**Rattus norvegicus Ces2e, Pyrethroid hydrolase Ces2e**

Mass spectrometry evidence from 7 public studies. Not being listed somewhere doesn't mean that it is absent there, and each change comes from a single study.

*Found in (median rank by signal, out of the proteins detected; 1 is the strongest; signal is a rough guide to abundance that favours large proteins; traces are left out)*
liver  no. 920 of 3400 (5 studies, 490 to 1400)
primary hepatocytes  no. 750 of 2200 (1 study)

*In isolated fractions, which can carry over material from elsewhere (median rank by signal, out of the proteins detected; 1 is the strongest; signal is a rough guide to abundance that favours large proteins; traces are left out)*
liver, microsomes  no. 480 of 5400 (1 study)

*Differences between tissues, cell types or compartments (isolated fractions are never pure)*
Rattus norvegicus; brain vs liver: quantified only in liver (n=3)
Rattus norvegicus; kidney vs liver: 3.6-fold higher (n=3)